# rps8, Small ribosomal subunit protein eS8, Danio rerio

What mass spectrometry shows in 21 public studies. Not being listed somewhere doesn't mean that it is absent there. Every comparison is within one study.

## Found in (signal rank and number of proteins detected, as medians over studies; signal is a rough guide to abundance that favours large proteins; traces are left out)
- endothelial cells | rank 61 of 2000 (1 study)
- retina | rank 67 of 1300 (1 study)
- PAC2 cells | rank 160 of 6400 (1 study)
- embryo | rank 160 of 3800 (3 studies, 83 to 160)
- liver | rank 160 of 3000 (2 studies, 120 to 210)
- larval trunk | rank 250 of 5700 (1 study)
- larva | rank 120 of 1300 (3 studies, 61 to 230)
- brain | rank 210 of 800 (1 study)
- testis | rank 250 of 1100 (1 study)
- ventricle | rank 640 of 5000 (1 study)
- sperm | rank 700 of 4700 (1 study)
- atrium | rank 800 of 5300 (1 study)
- gut | rank 260 of 480 (1 study)
- heart | rank 410 of 1200 (1 study)
- heart ventricle | rank 300 of 440 (1 study)
- telencephalon | rank 440 of 700 (1 study)
- eye | rank 1200 of 2700 (1 study)

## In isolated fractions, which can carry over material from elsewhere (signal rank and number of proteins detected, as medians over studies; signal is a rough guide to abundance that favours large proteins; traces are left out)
- lens, cortex | rank 180 of 1600 (1 study)
- lens, nucleus | rank 420 of 1500 (1 study)

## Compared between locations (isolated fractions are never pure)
- lens nucleus vs lens cortex, in lens of adult wild-type AB zebrafish: 3.9-fold lower (n=3)